PHIKZ246.1 (L7SZ35), Pseudomonas phage phiKZ

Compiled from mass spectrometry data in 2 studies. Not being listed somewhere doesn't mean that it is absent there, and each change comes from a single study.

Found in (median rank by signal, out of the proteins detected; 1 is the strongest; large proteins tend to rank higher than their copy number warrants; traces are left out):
- cultured cells (Pseudomonas aeruginosa with Pseudomonas phage phiKZ) — rank 1200 of 3000 (2 studies, 850 to 1600)

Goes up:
- phiKZ infection (5 min) vs uninfected, without Juk — Pseudomonas aeruginosa cells grown in culture — 4.3-fold (n=3)

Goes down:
- Juk-expressing vs Juk-lacking cells, both infected with phiKZ for 5 min — Pseudomonas aeruginosa cells grown in culture — 2.1-fold (n=3)